## ddx-15 Pre-mRNA-splicing factor ATP-dependent RNA helicase ddx-15, Caenorhabditis elegans

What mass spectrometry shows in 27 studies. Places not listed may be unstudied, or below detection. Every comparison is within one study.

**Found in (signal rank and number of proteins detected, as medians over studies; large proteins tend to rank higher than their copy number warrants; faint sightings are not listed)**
embryo; #520 of 1900 (1 study)
young adult; #850 of 5200 (2 studies, 740 to 970)
gonad; #810 of 2500 (1 study)
whole animal; #1200 of 4700 (4 studies, 970 to 1400)
whole body; #1300 of 5100 (9 studies, middle half 870 to 1800)
larva; #1200 of 3300 (1 study)
L4 larva; #1900 of 6000 (1 study)
dauer larva; #1500 of 3100 (1 study)
whole organism; #1800 of 4100 (6 studies, 1100 to 2400)
gravid adult; #1700 of 3400 (1 study)

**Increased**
added Hsp16.2 vs no added chaperone — insoluble fraction of lysate from non-synchronized hsp-17 deletion Caenorhabditis elegans heated at 37 °C — 1.8× (n=4)

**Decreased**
day 5 vs day 1 of adulthood, wild type — whole adult C. elegans worms — 2.2× (n=4)
day 15 vs day 1 of adulthood, wild type — whole adult C. elegans worms — 1.6× (n=4)
daf-2(e1370) vs wild type, both at day 15 of adulthood — whole adult C. elegans worms — 1.6× (n=4)

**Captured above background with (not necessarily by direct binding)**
GFP-CMTR-1 pull-down vs control beads — anti-GFP nanobody pull-downs from embryo extracts of C. elegans expressing GFP-3xFLAG-CMTR-1 — 910× (n=4)

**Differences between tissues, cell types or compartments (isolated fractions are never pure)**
gonad vs intestine, single-worm tissue — Caenorhabditis elegans — 9.3× higher (n=6)
gonad vs intestine, tissue pooled from five worms — Caenorhabditis elegans — 3.1× higher (n=4)